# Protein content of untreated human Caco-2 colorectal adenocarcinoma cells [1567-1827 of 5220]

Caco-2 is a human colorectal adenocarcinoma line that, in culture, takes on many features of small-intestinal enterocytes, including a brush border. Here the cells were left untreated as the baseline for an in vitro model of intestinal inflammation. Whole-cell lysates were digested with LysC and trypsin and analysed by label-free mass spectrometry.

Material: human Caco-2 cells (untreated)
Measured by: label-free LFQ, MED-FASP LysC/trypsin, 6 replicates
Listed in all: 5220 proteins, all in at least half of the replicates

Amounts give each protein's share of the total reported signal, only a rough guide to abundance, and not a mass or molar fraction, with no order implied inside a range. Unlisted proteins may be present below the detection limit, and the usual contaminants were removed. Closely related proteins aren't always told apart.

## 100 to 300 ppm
Signal peptide peptidase (HM13); Lysine-specific demethylase 3B (KDM3B); Myoferlin (MYOF); Protein RRP5 homolog (PDCD11); RRP12-like protein (RRP12); Splicing factor 3A subunit 3 (SF3A3); Cell cycle control protein 50A (TMEM30A); Ubiquitin-fold modifier-conjugating enzyme 1 (UFC1).

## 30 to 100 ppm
ATP-binding cassette sub-family B member 10, mitochondrial (ABCB10); Acyl-CoA dehydrogenase family member 10 (ACAD10); Acetyl-coenzyme A synthetase, cytoplasmic (ACSS2); Adenosine deaminase (ADA); Activity-dependent neuroprotector homeobox protein (ADNP); Adenylosuccinate synthetase isozyme 2 (ADSS2); Arf-GAP domain and FG repeat-containing protein 1 (AGFG1); Aldehyde dehydrogenase family 3 member A2 (ALDH3A2); THO complex subunit 4 (ALYREF); Ankyrin repeat domain-containing protein 13A (ANKRD13A); Ankyrin repeat and SAM domain-containing protein 4B (ANKS4B); Arf-GAP with Rho-GAP domain, ANK repeat and PH domain-containing protein 1 (ARAP1); Rho GTPase-activating protein 17 (ARHGAP17); Rho GTPase-activating protein 35 (ARHGAP35); Rho guanine nucleotide exchange factor 16 (ARHGEF16); Rho guanine nucleotide exchange factor 7 (ARHGEF7); Asialoglycoprotein receptor 1 (ASGR1); Sarcoplasmic/endoplasmic reticulum calcium ATPase 3 (ATP2A3); V-type proton ATPase subunit E 1 (ATP6V1E1); V-type proton ATPase subunit H (ATP6V1H); Barrier-to-autointegration factor (BANF1); Breast cancer anti-estrogen resistance protein 1 (BCAR1); 2-oxoisovalerate dehydrogenase subunit alpha, mitochondrial (BCKDHA); Ester hydrolase C11orf54 (C11orf54).
Calcium-binding protein 39 (CAB39); Calmodulin-regulated spectrin-associated protein 3 (CAMSAP3); Calcium-regulated heat-stable protein 1 (CARHSP1); Coiled-coil and C2 domain-containing protein 1A (CC2D1A); CD276 antigen (CD276); CD63 antigen (CD63); Serine/threonine-protein kinase MRCK beta (CDC42BPB); MICOS complex subunit MIC25 (CHCHD6); Chitinase domain-containing protein 1 (CHID1); Charged multivesicular body protein 2b (CHMP2B); Charged multivesicular body protein 5 (CHMP5); ATP-dependent Clp protease proteolytic subunit, mitochondrial (CLPP); COP9 signalosome complex subunit 2 (COPS2); COP9 signalosome complex subunit 4 (COPS4); Atypical kinase COQ8A, mitochondrial (COQ8A); Coronin-2A (CORO2A); Coronin-7 (CORO7); Cleavage and polyadenylation specificity factor subunit 7 (CPSF7); Cold shock domain-containing protein E1 (CSDE1); Dipeptidyl peptidase 1 (CTSC); Cullin-1 (CUL1); Cullin-2 (CUL2); CYFIP-related Rac1 interactor B (CYRIB); Cysteine-rich and transmembrane domain-containing protein 1 (CYSTM1).
Disabled homolog 2 (DAB2); Putative hydrolase DDAH2 (DDAH2); ATP-dependent RNA helicase DDX18 (DDX18); Decreased expression in renal and prostate cancer protein (DERPC); Dehydrogenase/reductase SDR family member 7B (DHRS7B); ATP-dependent RNA helicase DHX30 (DHX30); ATP-dependent RNA helicase DHX8 (DHX8); Exosome complex exonuclease RRP44 (DIS3); Dolichol-phosphate mannosyltransferase subunit 3 (DPM3); Protein dpy-30 homolog (DPY30); Desmocollin-2 (DSC2); Dynein light chain roadblock-type 1 (DYNLRB1); 3-beta-hydroxysteroid-Delta(8),Delta(7)-isomerase (EBP); Proteasome adapter and scaffold protein ECM29 (ECPAS); EF-hand domain-containing protein D2 (EFHD2); Egl nine homolog 1 (EGLN1); Eukaryotic translation initiation factor 1A, X-chromosomal (EIF1AX/EIF1AY); Translation initiation factor eIF2B subunit alpha (EIF2B1); Translation initiation factor eIF2B subunit delta (EIF2B4); Elongin-C (ELOC); ER membrane protein complex subunit 1 (EMC1); Echinoderm microtubule-associated protein-like 2 (EML2); Transcription and mRNA export factor ENY2 (ENY2); Endoplasmic reticulum metallopeptidase 1 (ERMP1).
Endoplasmic reticulum resident protein 27 (ERP27); Espin (ESPN); Protein FAM98B (FAM98B); Flap endonuclease 1 (FEN1); Protein farnesyltransferase/geranylgeranyltransferase type-1 subunit alpha (FNTA); Polypeptide N-acetylgalactosaminyltransferase 2 (GALNT2); Glutaryl-CoA dehydrogenase, mitochondrial (GCDH); Glutamate--cysteine ligase catalytic subunit (GCLC); Guanine deaminase (GDA); Gem-associated protein 5 (GEMIN5); ATPase GET3 (GET3); FAD-linked sulfhydryl oxidase ALR (GFER); Vitamin K-dependent gamma-carboxylase (GGCX); Guanine nucleotide-binding protein G(i) subunit alpha-3 (GNAI3/GNAI1); Guanine nucleotide-binding protein G(I)/G(S)/G(O) subunit gamma-12 (GNG12); Golgin subfamily A member 2 (GOLGA2); Growth factor receptor-bound protein 2 (GRB2); GTP-binding protein 4 (GTPBP4); 2-hydroxyacyl-CoA lyase 1 (HACL1); Histidine--tRNA ligase, mitochondrial (HARS2); Protein deacetylase HDAC6 (HDAC6); 5'-deoxynucleotidase HDDC2 (HDDC2); Hepatoma-derived growth factor-related protein 2 (HDGFL2); HEAT repeat-containing protein 5B (HEATR5B).
Inverted formin-2 (INF2); Iron-responsive element-binding protein 2 (IREB2); Ubiquitin-like protein ISG15 (ISG15); Importin subunit alpha-5 (KPNA1); Lysosome-associated membrane glycoprotein 1 (LAMP1); Ragulator complex protein LAMTOR1 (LAMTOR1); La-related protein 1 (LARP1); Galectin-related protein (LGALSL); Phospholysine phosphohistidine inorganic pyrophosphate phosphatase (LHPP); Lethal(2) giant larvae protein homolog 1 (LLGL1); Protein ERGIC-53 (LMAN1); Acyl-protein thioesterase 2 (LYPLA2); Lysophospholipase-like protein 1 (LYPLAL1); LYR motif-containing protein 4 (LYRM4); Microtubule-actin cross-linking factor 1, isoforms 1/2/3/4/5 (MACF1); Melanoma-associated antigen D2 (MAGED2); Protein MAL2 (MAL2); Microtubule-associated protein 1S (MAP1S); Mitogen-activated protein kinase 13 (MAPK13); Mitogen-activated protein kinase 14 (MAPK14); Methionine adenosyltransferase 2 subunit beta (MAT2B); DNA replication licensing factor MCM2 (MCM2); DNA replication licensing factor MCM6 (MCM6); Calcium uniporter protein, mitochondrial (MCU).
Mediator of RNA polymerase II transcription subunit 17 (MED17); Methionine aminopeptidase 1 (METAP1); Protein MIX23 (MIX23); Myosin phosphatase Rho-interacting protein (MPRIP); Large ribosomal subunit protein uL1m (MRPL1); Unconventional myosin-Ie (MYO1E); Unconventional myosin-Vb (MYO5B); Myogenesis-regulating glycosidase (MYORG); N-alpha-acetyltransferase 15, NatA auxiliary subunit (NAA15); NADH dehydrogenase [ubiquinone] 1 alpha subcomplex subunit 5 (NDUFA5); NADH dehydrogenase [ubiquinone] 1 alpha subcomplex subunit 7 (NDUFA7); NADH dehydrogenase [ubiquinone] 1 alpha subcomplex subunit 8 (NDUFA8); NADH dehydrogenase [ubiquinone] 1 beta subcomplex subunit 9 (NDUFB9); NADH dehydrogenase [ubiquinone] 1 subunit C2 (NDUFC2/NDUFC2-KCTD14); NADH dehydrogenase [ubiquinone] flavoprotein 3, mitochondrial (NDUFV3); E3 ubiquitin-protein ligase NEDD4 (NEDD4); NHS-like protein 3 (NHSL3); GTPase NRas (NRAS/HRAS); Nucleobindin-2 (NUCB2); Nuclear pore complex protein Nup133 (NUP133); Nuclear pore complex protein Nup160 (NUP160); Protein O-GlcNAcase (OGA); Polyadenylate-binding protein 2 (PABPN1); Serine/threonine-protein kinase PAK 1 (PAK1).
Bifunctional 3'-phosphoadenosine 5'-phosphosulfate synthase 1 (PAPSS1); Pterin-4-alpha-carbinolamine dehydratase (PCBD1); PEST proteolytic signal-containing nuclear protein (PCNP); 28 kDa heat- and acid-stable phosphoprotein (PDAP1); [Pyruvate dehydrogenase (acetyl-transferring)] kinase isozyme 3, mitochondrial (PDK3); Sister chromatid cohesion protein PDS5 homolog B (PDS5B); Retrotransposon-derived protein PEG10 (PEG10); Peroxisomal biogenesis factor 19 (PEX19); Prefoldin subunit 1 (PFDN1); Prefoldin subunit 6 (PFDN6); Phosphopentomutase (PGM2); Phosphatidylinositol 4-phosphate 3-kinase C2 domain-containing subunit alpha (PIK3C2A); Phosphatidylinositol transfer protein alpha isoform (PITPNA); Procollagen-lysine,2-oxoglutarate 5-dioxygenase 1 (PLOD1); Protein PML (PML); DNA-directed RNA polymerases I, II, and III subunit RPABC3 (POLR2H); Peptidyl-prolyl cis-trans isomerase F, mitochondrial (PPIF); Protein phosphatase inhibitor 2 (PPP1R2/PPP1R2B); Serine/threonine-protein phosphatase 2A 56 kDa regulatory subunit delta isoform (PPP2R5D); Serine/threonine-protein phosphatase 6 catalytic subunit (PPP6C); Pre-mRNA-processing factor 40 homolog A (PRPF40A); Phosphoribosyl pyrophosphate synthase-associated protein 2 (PRPSAP2); 26S proteasome non-ATPase regulatory subunit 14 (PSMD14); Proteasome inhibitor PI31 subunit (PSMF1).
Inactive tyrosine-protein kinase 7 (PTK7); Tyrosine-protein phosphatase non-receptor type 1 (PTPN1); Tyrosine-protein phosphatase non-receptor type 11 (PTPN11); Tyrosine-protein phosphatase non-receptor type 23 (PTPN23); Partner of Y14 and mago (PYM1); Queuosine 5'-phosphate N-glycosylase/hydrolase (QNG1); Ras-related protein Rab-3D (RAB3D); Rab3 GTPase-activating protein non-catalytic subunit (RAB3GAP2); Ras-related protein Rab-5B (RAB5B); Ras-associated and pleckstrin homology domains-containing protein 1 (RAPH1); Histone-binding protein RBBP4 (RBBP4); Serine hydrolase RBBP9 (RBBP9); RNA-binding protein 12 (RBM12); Transcription factor p65 (RELA); Replication factor C subunit 3 (RFC3); Regulator of microtubule dynamics protein 3 (RMDN3); E3 ubiquitin-protein ligase RNF213 (RNF213); Replication protein A 14 kDa subunit (RPA3); Large ribosomal subunit protein eL19 (RPL19); RNA transcription, translation and transport factor protein (RTRAF); SUMO-activating enzyme subunit 1 (SAE1); Secretory carrier-associated membrane protein 2 (SCAMP2); N-terminal kinase-like protein (SCYL1); Protein transport protein Sec61 subunit gamma (SEC61G).
Semaphorin-4G (SEMA4G); 14-3-3 protein sigma (SFN); Adapter SH3BGRL (SH3BGRL); SH3 domain-binding glutamic acid-rich-like protein 3 (SH3BGRL3); Long-chain fatty acid transport protein 3 (SLC27A3); Structural maintenance of chromosomes flexible hinge domain-containing protein 1 (SMCHD1); WD40 repeat-containing protein SMU1 (SMU1); U5 small nuclear ribonucleoprotein 40 kDa protein (SNRNP40); U2 small nuclear ribonucleoprotein A' (SNRPA1); Small nuclear ribonucleoprotein E (SNRPE); SNW domain-containing protein 1 (SNW1); Sorbin and SH3 domain-containing protein 1 (SORBS1); Vinexin (SORBS3); Kunitz-type protease inhibitor 1 (SPINT1); Signal recognition particle 14 kDa protein (SRP14); STAM-binding protein (STAMBP); Small ubiquitin-related modifier 1 (SUMO1); Synapse-associated protein 1 (SYAP1); Symplekin (SYMPK); F-box-like/WD repeat-containing protein TBL1XR1 (TBL1XR1); Protein THEM6 (THEM6); THO complex subunit 2 (THOC2); Thymocyte nuclear protein 1 (THYN1); Tight junction protein 2 (TJP2).
Tight junction protein ZO-3 (TJP3); Talin-2 (TLN2); Transmembrane 9 superfamily member 2 (TM9SF2); Calcium load-activated calcium channel (TMCO1); Transmembrane emp24 domain-containing protein 2 (TMED2); TOM1-like protein 2 (TOM1L2); Mitochondrial import receptor subunit TOM5 homolog (TOMM5); Mitochondrial import receptor subunit TOM6 homolog (TOMM6); TP53-binding protein 1 (TP53BP1); Tumor protein D52 (TPD52); Tropomyosin alpha-4 chain (TPM4); Transformer-2 protein homolog beta (TRA2B); Tumor necrosis factor receptor type 1-associated DEATH domain protein (TRADD); Tetraspanin-13 (TSPAN13); Thiosulfate:glutathione sulfurtransferase (TSTD1); Tubulin beta-2A chain (TUBB2A); U2 snRNP-associated SURP motif-containing protein (U2SURP); Uveal autoantigen with coiled-coil domains and ankyrin repeats (UACA); UDP-N-acetylhexosamine pyrophosphorylase (UAP1); Ubiquitin-conjugating enzyme E2 variant 2 (UBE2V2); Ubiquitin-like protein 5 (UBL5); E3 ubiquitin-protein ligase UBR1 (UBR1); UBX domain-containing protein 7 (UBXN7); Ubiquitin carboxyl-terminal hydrolase isozyme L3 (UCHL3).
Ubiquitin-conjugating enzyme E2 variant 3 (UEVLD); Uridine 5'-monophosphate synthase (UMPS); Protein unc-45 homolog A (UNC45A); Beta-ureidopropionase (UPB1); Vesicle-associated membrane protein 3 (VAMP3); Vesicle-associated membrane protein 8 (VAMP8); Guanine nucleotide exchange factor VAV2 (VAV2); Vacuolar protein-sorting-associated protein 36 (VPS36); Actin-binding protein WASF2 (WASF2); Actin nucleation-promoting factor WASL (WASL); YTH domain-containing family protein 3 (YTHDF3); Zinc finger CCCH-type antiviral protein 1-like (ZC3HAV1L); BUB3-interacting and GLEBS motif-containing protein ZNF207 (ZNF207).